== Escherichia coli Translation initiation factor IF-1 (infA) ==

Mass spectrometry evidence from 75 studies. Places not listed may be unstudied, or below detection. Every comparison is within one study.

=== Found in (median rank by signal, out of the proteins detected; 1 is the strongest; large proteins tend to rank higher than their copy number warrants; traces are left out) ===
- cultured cells (Escherichia coli with Escherichia virus T7) | no. 290 of 2700 (1 study)
- cultured cells (Escherichia coli with Escherichia phage hildybeyeler) | no. 340 of 2400 (1 study)
- cultured cells | no. 380 of 1700 (64 studies, middle half 240 to 530)
- cultured cells (Escherichia coli with Eggerthella lenta) | no. 390 of 1300 (1 study)
- biofilm | no. 540 of 2100 (2 studies, 430 to 660)
- cultured cells (Escherichia coli with Piromyces finnis) | no. 490 of 1600 (1 study)
- adhered cells | no. 440 of 1000 (1 study)

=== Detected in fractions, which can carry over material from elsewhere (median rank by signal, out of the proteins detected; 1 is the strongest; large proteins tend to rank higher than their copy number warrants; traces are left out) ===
- cultured cells, soluble high molecular weight fraction | no. 130 of 1800 (1 study)
- cultured cells, ribosomes | no. 90 of 660 (1 study)
- cultured cells, soluble fraction | no. 190 of 2100 (1 study)
- cultured cells, insoluble fraction | no. 270 of 2000 (2 studies, 230 to 310)

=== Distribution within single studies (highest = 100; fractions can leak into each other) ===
- fractions of cultured cells: membrane vesicles, gradient fraction 2 100, membranes 55, membrane vesicles, gradient fraction 11 53, membrane vesicles, gradient fraction 10 51, down to membrane vesicles, gradient fraction 4 26

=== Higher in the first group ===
- pta mutant vs wild type, in Escherichia coli cells: 1.6× (n=3)

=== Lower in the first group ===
- combined ettA, uup, yheS and ybiT deletion vs wild type, in Escherichia coli BW25113 total proteome: 1.5× (n=2)
- aerobic vs anaerobic growth, wild type, in Escherichia coli K-12 MG1655 cells grown in MOPS glucose minimal medium: 1.5× (n=3)
- 90 min outgrowth vs stationary phase (0 min), in Escherichia coli K-12 cells growing in LB: 3.4× (n=2)
- 5x rnpA49 amplification vs rnpA49 parent, both at 40 C, in Escherichia coli K-12 MG1655 cultures: 1.3× (n=2)
- evolved K4Me2 vs K4e parental strain, during mevalonate production, in engineered formatotrophic Escherichia coli K4 strains carrying the mevalonate pathway plasmid: 1.7× (n=4)
- stationary phase (22 h) vs exponential phase (3 h), in Escherichia coli BLR(DE3) cells grown in Luria Bertani broth: 4.3× (n=5)

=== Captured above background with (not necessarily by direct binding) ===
- DXPS-ABP 1 adduct pull-down vs biotin control, in pull-downs from Escherichia coli MG1655 lysate with immobilized DXPS-ABP 1 adducts: 2.2× (n=3, technical repeats)

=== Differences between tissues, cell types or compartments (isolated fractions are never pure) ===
- outer membrane vesicles vs parent whole bacteria, in Escherichia coli cultured cells: 6.1× lower (n=3)